KH domain-containing, RNA-binding, signal transduction-associated protein 1 (KHDRBS1) in Homo sapiens (entries 1 to 285 of 1142)

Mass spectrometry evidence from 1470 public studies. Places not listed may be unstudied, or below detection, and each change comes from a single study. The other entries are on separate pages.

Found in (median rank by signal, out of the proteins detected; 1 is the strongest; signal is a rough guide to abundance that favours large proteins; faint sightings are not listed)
  Merkel cell carcinoma xenograft tumor (Homo sapiens with Mus musculus) — no. 76 of 11000 (1 study)
  NLF cells — no. 48 of 3600 (1 study)
  NBL-S cells — no. 55 of 3900 (1 study)
  OV231 cells — no. 99 of 7200 (1 study)
  OV81.2 cells — no. 110 of 7200 (1 study)
  iPSC-derived dopaminergic neurons — no. 120 of 8800 (1 study)
  HEK293T cells (Homo sapiens with Severe acute respiratory syndrome coronavirus 2) — no. 100 of 5200 (1 study)
  Flp-In 293 cells — no. 160 of 7700 (1 study)
  LP-1 cells — no. 170 of 8100 (1 study)
  NCI-H660 cells — no. 190 of 9500 (1 study)
  hESC-derived organoids — no. 170 of 7200 (1 study)
  SEM cells — no. 180 of 8100 (1 study)
  KCNR cells — no. 190 of 8700 (1 study)
  MAST109 cells — no. 190 of 8700 (1 study)
  OMM2.5 cells — no. 120 of 3400 (1 study)
  Mast97 cells — no. 200 of 8700 (1 study)
  telencephalic organoids — no. 170 of 5900 (1 study)
  transplanted colon organoids — no. 160 of 4700 (1 study)
  1411H cells — no. 110 of 2100 (1 study)
  pluripotent stem cell-derived neurons — no. 150 of 4100 (1 study)
  melanoma tumor — no. 130 of 2700 (1 study)
  MFM223 and MDA-MB-231 cells — no. 200 of 6900 (1 study)
  glioma stem cells — no. 210 of 7000 (3 studies, 200 to 270)
  H441 cells — no. 220 of 7600 (3 studies, 190 to 470)
  LNCaP AI cells — no. 200 of 6700 (1 study)
  PEO1 cells — no. 200 of 6300 (1 study)
  lung airway cells — no. 97 of 1500 (1 study)
  OPM-2 cells — no. 230 of 8100 (1 study)
  BxPC-3 cells — no. 150 of 3300 (3 studies, 150 to 490)
  lymphoma cell lines — no. 250 of 9100 (1 study)
  LX-2 cells — no. 220 of 7300 (2 studies, 170 to 280)
  iPSC-derived cardiomyocyte differentiation culture — no. 170 of 4400 (1 study)
  iPSC-derived cardiac cells — no. 220 of 6800 (1 study)
  SupT1 cells — no. 130 of 2300 (1 study)
  Ewing sarcoma cells — no. 230 of 7300 (1 study)
  HMy2.C1R cells — no. 240 of 7700 (1 study)
  ERα-CALUX cells — no. 190 of 4700 (1 study)
  low-grade serous ovarian carcinoma cell lines — no. 200 of 5500 (1 study)
  SaOS-2 cells — no. 210 of 5400 (2 studies, 92 to 320)
  neural stem cell spheroids — no. 150 of 2600 (1 study)
  EBC-1 cells — no. 200 of 5000 (2 studies, 95 to 310)
  medulloblastoma tumor — no. 270 of 8300 (1 study)
  iPSC-derived neurons — no. 250 of 6800 (6 studies, 130 to 840)
  spleen — no. 170 of 3200 (1 study)
  medulloblastoma — no. 260 of 7700 (2 studies, 260 to 270)
  stem cell-derived islets — no. 210 of 4700 (1 study)
  double-positive cells — no. 230 of 5800 (1 study)
  Huh7 xenograft tumor (Homo sapiens with Mus musculus) — no. 210 of 4400 (1 study)
  neurons — no. 240 of 5800 (1 study)
  OCI-AML3 cells — no. 210 of 4300 (3 studies, 190 to 400)
  embryonic stem cells — no. 270 of 7100 (6 studies, 69 to 500)
  brainstem organoids — no. 180 of 3000 (1 study)
  brain organoids (Homo sapiens with Oropouche virus) — no. 240 of 5200 (1 study)
  JHOC-5 cells — no. 270 of 6900 (2 studies, 140 to 400)
  LPS141 cells — no. 270 of 6600 (1 study)
  SK-N-BE(2) cells — no. 270 of 6600 (2 studies, 250 to 290)
  pancreatic neuroendocrine neoplasm — no. 280 of 7000 (1 study)
  HEK293 Flp-In cells — no. 310 of 8400 (1 study)
  SK-MEL-239 cells — no. 230 of 4700 (1 study)
  NT2 cells — no. 270 of 6100 (2 studies, 200 to 330)
  AML cells — no. 260 of 5800 (4 studies, 240 to 460)
  SKOV3-IP1 cells — no. 280 of 6300 (1 study)
  UT-7 cells — no. 270 of 5900 (1 study)
  AC16 cells — no. 280 of 6500 (2 studies, 200 to 360)
  differentiated SH-SY5Y cells — no. 130 of 1300 (1 study)
  iPSC-derived podocytes — no. 210 of 3400 (1 study)
  HEL92.1.7 cells — no. 270 of 5800 (1 study)
  RS4;11 cells — no. 270 of 5800 (1 study)
  brain endothelial cells — no. 330 of 8500 (1 study)
  BeWo b30 cells — no. 230 of 4000 (1 study)
  CD8+ T cell clones — no. 190 of 2800 (1 study)
  skin tumor — no. 290 of 6500 (1 study)
  RD cells — no. 320 of 7700 (2 studies, 220 to 410)
  HEL cells — no. 270 of 5500 (1 study)
  HK-2 cells — no. 250 of 4600 (2 studies, 240 to 260)
  iPSC-derived midbrain progenitor cells — no. 300 of 6700 (1 study)
  neural progenitor cells — no. 280 of 5700 (5 studies, 31 to 580)
  thymus — no. 210 of 3100 (1 study)
  QBI-293 cells — no. 320 of 7000 (1 study)
  A2780 cells — no. 330 of 7300 (3 studies, 220 to 400)
  A375 cells — no. 290 of 5600 (16 studies, middle half 270 to 430)
  patient-derived glioblastoma cells — no. 240 of 4100 (1 study)
  liver sinusoidal endothelial cells — no. 320 of 6800 (1 study)
  T-REx-293 cells — no. 320 of 7100 (2 studies, 220 to 430)
  MD55A3 cells — no. 340 of 7700 (1 study)
  KG-1a cells — no. 300 of 6000 (1 study)
  pluripotent stem cells — no. 290 of 5600 (1 study)
  HEK293T cells (Homo sapiens with Human immunodeficiency virus 1) — no. 110 of 800 (1 study)
  SH-SY5Y cells — no. 330 of 7100 (15 studies, middle half 150 to 440)
  tonsil — no. 280 of 5000 (1 study)
  Ishikawa cells — no. 290 of 5400 (2 studies, 210 to 370)
  VL-17A cells — no. 310 of 6100 (1 study)
  H9 embryonic stem cells — no. 270 of 4600 (1 study)
  22Rv1 cells — no. 280 of 5100 (9 studies, middle half 190 to 420)
  NCI-H292 cells — no. 310 of 6000 (1 study)
  iPSC-derived myoblasts — no. 300 of 5700 (1 study)
  Huh7 cells — no. 340 of 6900 (13 studies, middle half 240 to 350)
  PeTa cells — no. 250 of 3700 (1 study)
  ACH-3P cells — no. 210 of 2600 (1 study)
  EOL-1 cells — no. 310 of 5900 (1 study)
  SK-MEL-147 cells — no. 360 of 8000 (1 study)
  KM12C cells — no. 340 of 6800 (1 study)
  QH cells — no. 240 of 3500 (1 study)
  CD34+ hematopoietic stem/progenitor cells — no. 350 of 7000 (1 study)
  gastric cancer cell lines — no. 360 of 7500 (1 study)
  lung endothelial cells — no. 380 of 8500 (1 study)
  CD4+ T cells — no. 300 of 5200 (4 studies, 130 to 400)
  renal proximal tubular epithelial cells — no. 360 of 7500 (1 study)
  kidney endothelial cells — no. 380 of 8500 (1 study)
  tumor — no. 330 of 6200 (1 study)
  frontal lobe — no. 230 of 3000 (1 study)
  SK-N-BE(2) cells (Homo sapiens with Human alphaherpesvirus 3) — no. 310 of 5600 (1 study)
  endothelial colony forming cells — no. 380 of 8300 (1 study)
  KM12SM cells — no. 350 of 6700 (1 study)
  MDA-MB-435 cells — no. 190 of 2000 (1 study)
  iPSC-derived neural stem cells (Homo sapiens with Zika virus) — no. 160 of 1500 (1 study)
  SK-MEL-28 cells — no. 360 of 7000 (2 studies, 260 to 460)
  renal proximal tubular epithelial cells (Homo sapiens with BK polyomavirus) — no. 370 of 7500 (1 study)
  COR-L24 cells — no. 400 of 8500 (1 study)
  naive B cells — no. 250 of 3300 (2 studies, 240 to 250)
  OVCAR-3 cells — no. 370 of 7300 (3 studies, 60 to 1100)
  cortical organoids — no. 300 of 4800 (5 studies, 240 to 550)
  Jurkat cells — no. 340 of 5900 (18 studies, middle half 250 to 470)
  pericytes (Homo sapiens with Severe acute respiratory syndrome coronavirus 2) — no. 360 of 6500 (1 study)
  trophectoderm-like cells — no. 410 of 8600 (1 study)
  CuFi-5 cells — no. 270 of 3700 (1 study)
  colorectal cancer organoids — no. 350 of 6200 (3 studies, 120 to 1400)
  liver endothelial cells — no. 410 of 8400 (1 study)
  H1975 cells — no. 250 of 3000 (1 study)
  HEK293T cells — no. 320 of 4900 (49 studies, middle half 230 to 530)
  adrenal gland — no. 360 of 6300 (3 studies, 350 to 1400)
  WaGa cells (Homo sapiens with Merkel cell polyomavirus) — no. 300 of 4200 (1 study)
  HEK293 cells — no. 330 of 5100 (52 studies, middle half 260 to 390)
  RH36 cells — no. 300 of 4300 (1 study)
  IGROV1 cells — no. 330 of 5200 (1 study)
  urothelial cells (Homo sapiens with BK polyomavirus) — no. 400 of 7500 (1 study)
  urothelial cells — no. 400 of 7500 (1 study)
  cerebral organoids — no. 350 of 5700 (8 studies, middle half 230 to 570)
  MM6 cells — no. 360 of 5900 (1 study)
  induced hepatocytes — no. 360 of 5900 (1 study)
  HAP1 cells — no. 400 of 7100 (11 studies, middle half 310 to 600)
  prostate cancer cells — no. 320 of 4500 (4 studies, 51 to 350)
  DKFZ-BT40 cells — no. 360 of 5600 (1 study)
  pericytes (Homo sapiens with Human immunodeficiency virus 1 with Severe acute respiratory syndrome coronavirus 2) — no. 390 of 6500 (1 study)
  PL-21 cells — no. 360 of 5700 (1 study)
  MelJuSo cells — no. 340 of 5000 (2 studies, 270 to 410)
  HCT-15 cells — no. 370 of 5900 (2 studies, 220 to 530)
  ES-2 cells — no. 340 of 4800 (1 study)
  OVSAHO cells — no. 340 of 5000 (1 study)
  IMR-90 cells — no. 420 of 7500 (1 study)
  LGG275 astrocytoma cells — no. 360 of 5300 (1 study)
  NIH:OVCAR-3 cells — no. 340 of 4900 (1 study)
  Huh7 cells (Homo sapiens with SARS coronavirus) — no. 400 of 6500 (1 study)
  U937 cells — no. 360 of 5400 (6 studies, 170 to 520)
  hCMEC/D3 cells — no. 360 of 5500 (2 studies, 240 to 500)
  fibroblasts (Homo sapiens with Human betaherpesvirus 5) — no. 410 of 6900 (1 study)
  1321N1 cells — no. 520 of 11000 (1 study)
  U2OS cells — no. 370 of 5400 (17 studies, middle half 300 to 780)
  SD-1 cells — no. 380 of 5700 (1 study)
  RPMI-8226 cells — no. 350 of 4900 (3 studies, 120 to 410)
  A375R cells — no. 380 of 5600 (1 study)
  OCI-AML2 cells — no. 360 of 5200 (2 studies, 290 to 440)
  intrahepatic cholangiocarcinoma cell lines — no. 260 of 2700 (1 study)
  SeAx cells — no. 300 of 3500 (1 study)
  BLM cells — no. 440 of 7700 (1 study)
  diffuse intrinsic pontine glioma cells — no. 260 of 2600 (1 study)
  K562 cells — no. 390 of 6000 (22 studies, middle half 230 to 570)
  Mono-Mac-6 cells — no. 390 of 6000 (1 study)
  MKL-1 cells (Homo sapiens with Merkel cell polyomavirus) — no. 320 of 3900 (1 study)
  KYSE-270 cells — no. 460 of 8300 (1 study)
  metastatic tumor — no. 230 of 2100 (1 study)
  MV4-11 cells — no. 410 of 6300 (6 studies, 310 to 530)
  ME-1 cells — no. 390 of 5800 (1 study)
  MIA PaCa-2 cells — no. 370 of 5200 (12 studies, middle half 340 to 470)
  iPSC-derived neural stem cells — no. 200 of 1500 (1 study)
  hTERT-BJ-5ta fibroblasts — no. 250 of 2300 (1 study)
  H1792 cells — no. 280 of 2900 (1 study)
  PNT1A cells — no. 380 of 5300 (1 study)
  neural stem cells — no. 470 of 8400 (2 studies, 160 to 780)
  Calu-3 cells — no. 450 of 7400 (2 studies, 440 to 460)
  THP-1 cells (Homo sapiens with Semliki Forest virus) — no. 370 of 4900 (1 study)
  SIG-M5 cells — no. 400 of 5800 (1 study)
  cardiac endothelial cells — no. 480 of 8400 (1 study)
  induced neurons — no. 400 of 5900 (5 studies, 200 to 720)
  chronic lymphocytic leukemia cells — no. 320 of 3800 (3 studies, 280 to 560)
  HSC-6 cells — no. 300 of 3200 (1 study)
  Expi293F cells — no. 310 of 3400 (1 study)
  SK-N-SH cells — no. 300 of 3300 (1 study)
  pancreatic cancer cells — no. 420 of 6300 (3 studies, 250 to 420)
  H4 cells — no. 380 of 5100 (1 study)
  blood outgrowth endothelial cells — no. 490 of 8300 (1 study)
  NB4 cells — no. 370 of 4900 (2 studies, 290 to 460)
  KG-1 cells — no. 420 of 6000 (1 study)
  BT40 cells — no. 370 of 4600 (1 study)
  Panc-1 cells — no. 400 of 5600 (8 studies, middle half 360 to 580)
  SW480 cells — no. 440 of 6700 (8 studies, middle half 370 to 550)
  HD-MB03 cells — no. 350 of 4300 (2 studies, 300 to 410)
  cultured cancer cells — no. 490 of 8300 (1 study)
  amniotic fluid cells — no. 280 of 2700 (1 study)
  iPSC-derived cardiomyocytes — no. 370 of 4600 (8 studies, middle half 190 to 700)
  SK-MEL-2 cells — no. 440 of 6600 (1 study)
  SW1463 cells — no. 510 of 8600 (1 study)
  SUM159PT cells — no. 410 of 5600 (6 studies, 270 to 2200)
  JeKo-1 cells — no. 410 of 5500 (1 study)
  HepAD38 cells — no. 370 of 4400 (1 study)
  IMR-32 cells — no. 310 of 3200 (1 study)
  D283 Med cells — no. 550 of 9600 (1 study)
  KGN cells — no. 360 of 4100 (3 studies, 290 to 680)
  BT-474 cells — no. 430 of 5800 (4 studies, 370 to 2900)
  colon goblet cells — no. 460 of 6800 (1 study)
  bone marrow plasma cells — no. 360 of 3900 (1 study)
  induced pluripotent stem cells — no. 470 of 7000 (20 studies, middle half 290 to 580)
  lentoid bodies — no. 530 of 8700 (1 study)
  SKM-1 cells — no. 440 of 6000 (1 study)
  SK-HEP-1 cells — no. 340 of 3600 (1 study)
  PLB-985 cells — no. 440 of 5900 (1 study)
  granulosa cells — no. 360 of 4000 (4 studies, 210 to 440)
  A549-ACE2 cells (Homo sapiens with Severe acute respiratory syndrome coronavirus 2) — no. 430 of 5700 (3 studies, 310 to 1000)
  aortic endothelial cells — no. 450 of 6100 (2 studies, 380 to 520)
  MNT-1 cells — no. 440 of 5800 (2 studies, 260 to 620)
  rectal cancer — no. 370 of 4000 (1 study)
  skeletal muscle organoids — no. 180 of 920 (1 study)
  OCI cells — no. 310 of 2900 (1 study)
  HCT116 cells — no. 430 of 5400 (31 studies, middle half 310 to 610)
  OE33 cells — no. 400 of 4600 (2 studies, 290 to 500)
  KURAMOCHI cells — no. 420 of 5100 (1 study)
  THP-1 cells — no. 390 of 4400 (19 studies, middle half 320 to 580)
  A549-ACE2 cells (Homo sapiens with Severe acute respiratory syndrome-related coronavirus) — no. 450 of 5700 (1 study)
  H460 cells — no. 410 of 4800 (2 studies, 270 to 550)
  melanoma — no. 510 of 7300 (3 studies, 250 to 990)
  NCI-H2030 cells — no. 440 of 5600 (2 studies, 400 to 490)
  GP2d cells — no. 470 of 6200 (1 study)
  SW620 cells — no. 420 of 5000 (6 studies, 170 to 900)
  hematopoietic stem cells — no. 350 of 3500 (1 study)
  HCC1937 cells — no. 380 of 4100 (1 study)
  A549-ACE2 cells — no. 450 of 5700 (3 studies, 310 to 1100)
  RKO cells — no. 450 of 5600 (8 studies, middle half 280 to 750)
  Huh7 cells (Homo sapiens with MERS coronavirus) — no. 500 of 6900 (1 study)
  HSMM-C3 cells — no. 380 of 4100 (1 study)
  A431 cells — no. 470 of 6200 (4 studies, 400 to 1100)
  head and neck squamous cell carcinoma tumor — no. 580 of 9200 (1 study)
  HaCaT cells (Homo sapiens with Human alphaherpesvirus 1) — no. 460 of 5800 (1 study)
  A1847 cells — no. 400 of 4400 (1 study)
  H1944 cells — no. 310 of 2700 (1 study)
  lung microvascular endothelial cells — no. 410 of 4600 (1 study)
  SF188 cells — no. 320 of 2800 (1 study)
  PANC-1 and stellate cell co-culture — no. 280 of 2200 (1 study)
  oral squamous cell carcinoma tissue — no. 250 of 1700 (1 study)
  MEG-01 cells — no. 520 of 7300 (2 studies, 210 to 820)
  C3A cells — no. 360 of 3400 (1 study)
  CD34+ bone marrow cells — no. 390 of 4100 (1 study)
  293T cells — no. 440 of 5400 (2 studies, 330 to 560)
  MOLT-4 cells — no. 450 of 5600 (2 studies, 440 to 470)
  iPSC-derived midbrain dopaminergic neurons — no. 500 of 6800 (2 studies, 480 to 530)
  mobilized peripheral blood CD34+ cells — no. 560 of 8300 (1 study)
  cardiac organoids — no. 440 of 5200 (2 studies, 360 to 520)
  intermediate monocytes — no. 390 of 4100 (1 study)
  peripheral blood leukemia cells — no. 460 of 5600 (3 studies, 370 to 540)
  LS1034 cells — no. 550 of 7900 (1 study)
  SK-N-SH cells (Homo sapiens with West Nile virus) — no. 350 of 3200 (1 study)
  MDA-MB-468 cells — no. 490 of 6200 (4 studies, 370 to 2400)
  ovarian tumor — no. 530 of 7300 (3 studies, 310 to 540)
  WM239A cells — no. 530 of 7200 (1 study)
  HPNE cells — no. 440 of 4900 (1 study)
  HT-1080 cells — no. 440 of 5000 (5 studies, 210 to 720)
  colon organoids — no. 360 of 3300 (3 studies, 79 to 890)
  MOLM-13 cells — no. 440 of 4800 (4 studies, 370 to 1200)
  SK-OV-3 cells — no. 400 of 3900 (5 studies, 290 to 580)
  LUHMES cells — no. 440 of 4700 (2 studies)
  iPSC-derived neural stem cells (Homo sapiens with Dengue virus) — no. 250 of 1500 (1 study)
  kidney organoids — no. 400 of 3800 (2 studies, 140 to 650)
  SK-N-SH cells (Homo sapiens with Japanese encephalitis virus) — no. 360 of 3200 (1 study)
  umbilical cord blood — no. 300 of 2200 (1 study)
  Ramos cells — no. 430 of 4500 (5 studies, 220 to 460)
  astrocytes (Homo sapiens with Human immunodeficiency virus 1 with Severe acute respiratory syndrome coronavirus 2) — no. 480 of 5600 (1 study)
  BE(2)-C cells — no. 480 of 5400 (2 studies, 340 to 620)
  OCI-AML5 cells — no. 500 of 5900 (1 study)
  liver spheroids — no. 500 of 5900 (1 study)
  DAOY cells — no. 500 of 5900 (2 studies, 240 to 770)
  OVCAR-8 cells — no. 420 of 4100 (2 studies, 380 to 460)
  mammary epithelial and breast cancer cell lines — no. 430 of 4300 (1 study)
  DKFZ-BT66 cells — no. 500 of 5700 (1 study)
  T cells — no. 400 of 3700 (7 studies, 220 to 1000)
  N/TERT keratinocytes — no. 450 of 4700 (1 study)
  293T cells (Homo sapiens with Severe acute respiratory syndrome coronavirus 2) — no. 580 of 7600 (1 study)